**Laminin subunit gamma 1 (LAMC1), Felis catus**

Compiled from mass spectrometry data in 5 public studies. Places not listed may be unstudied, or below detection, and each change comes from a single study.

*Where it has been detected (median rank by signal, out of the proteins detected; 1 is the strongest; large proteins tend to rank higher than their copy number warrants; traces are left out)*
  adipose tissue [rank 33 of 350 (1 study)]
  heart [rank 100 of 530 (1 study)]
  skeletal muscle [rank 250 of 2100 (1 study)]
  connective tissue [rank 240 of 1800 (1 study)]
  renal medulla [rank 1000 of 2400 (1 study)]
  renal cortex [rank 1100 of 2600 (1 study)]
  oocytes [rank 1300 of 3200 (1 study)]

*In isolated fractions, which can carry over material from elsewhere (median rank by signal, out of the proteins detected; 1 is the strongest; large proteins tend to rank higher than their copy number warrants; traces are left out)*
  kidney, amyloid fibril extract [rank 7 of 390 (1 study)]